**NID2 (NID2 protein), Bos taurus**

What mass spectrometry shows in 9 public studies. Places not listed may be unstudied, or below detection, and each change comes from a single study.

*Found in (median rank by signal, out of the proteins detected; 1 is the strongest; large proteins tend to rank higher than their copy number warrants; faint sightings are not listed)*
corpus luteum: no. 240 of 1700 (1 study)
arcuate nucleus: no. 470 of 4300 (1 study)
anterior pituitary: no. 480 of 3800 (1 study)
testis: no. 570 of 4400 (1 study)
rumen epithelium: no. 540 of 3000 (1 study)
skeletal muscle: no. 440 of 940 (1 study)

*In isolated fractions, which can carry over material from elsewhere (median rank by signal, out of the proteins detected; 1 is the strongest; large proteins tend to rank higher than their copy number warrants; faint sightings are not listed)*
oviduct, decellularized extracellular matrix: no. 22 of 2500 (1 study)
ovarian medulla, decellularized extracellular matrix: no. 38 of 2200 (1 study)
ovarian cortex, decellularized extracellular matrix: no. 40 of 1900 (1 study)
endometrium, decellularized extracellular matrix: no. 48 of 1900 (1 study)
articular cartilage, culture medium: no. 31 of 470 (1 study)
heart, mitochondria: no. 720 of 3500 (1 study)

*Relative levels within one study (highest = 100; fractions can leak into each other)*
oviduct decellularized extracellular matrix 100, ovarian cortex decellularized extracellular matrix 52, ovarian medulla decellularized extracellular matrix 52, endometrium decellularized extracellular matrix 27

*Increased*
estrous cycle day >18 vs day 13-17 (regression), in corpus luteum of German Fleckvieh dairy cows: 2.7× (n=8)

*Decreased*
TNFα/IL-6/sIL-6R cytokines vs untreated, in culture medium of knee articular cartilage explants from 1-2-week-old calves: 1.8× (n=3)
dexamethasone vs untreated, in culture medium of knee articular cartilage explants from 1-2-week-old calves: 2× (n=3)

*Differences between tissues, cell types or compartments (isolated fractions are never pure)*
endometrium vs oviduct, in Bos taurus decellularized extracellular matrix: 3.5× lower (n=10)